# PE 16:0_22:4;O

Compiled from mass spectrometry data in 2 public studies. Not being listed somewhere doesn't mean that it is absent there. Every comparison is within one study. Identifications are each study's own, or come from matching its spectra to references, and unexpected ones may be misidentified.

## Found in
MDA-MB-231 cells (Homo sapiens)	1 study

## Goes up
1 µM RSL3 vs DMSO, 2 h [human MDA-MB-231 breast cancer cells]: 3.8-fold (n=5)
10 µM RSL3 vs DMSO, 2 h [human MDA-MB-231 breast cancer cells]: 4.3-fold (n=6)
10 µM RSL3 vs DMSO, 4 h [human MDA-MB-231 breast cancer cells]: 2-fold (n=3)
1 µM RSL3 (2 h) vs DMSO [human MDA-MB-231 breast cancer cells]: 2.8-fold (n=6)
10 µM RSL3 (2 h) vs DMSO [human MDA-MB-231 breast cancer cells]: 1.6-fold (n=3)
1 µM compound 1 (2 h) vs DMSO [human MDA-MB-231 breast cancer cells]: 4.8-fold (n=3)
3 µM compound 1 (2 h) vs DMSO [human MDA-MB-231 breast cancer cells]: 5.1-fold (n=3); this study has 4 more such comparisons

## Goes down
Zeb1 knockdown vs control shRNA, DMSO, 2 h [human MDA-MB-231 breast cancer cells]: 4.1-fold (n=3)
Zeb1 knockdown vs control shRNA, 1 µM RSL3, 2 h [human MDA-MB-231 breast cancer cells]: 4.9-fold (n=3)
RSL3 plus ferrostatin-1 vs RSL3 alone, 1 µM RSL3 for 2 h [human MDA-MB-231 breast cancer cells]: 6.2-fold (n=3)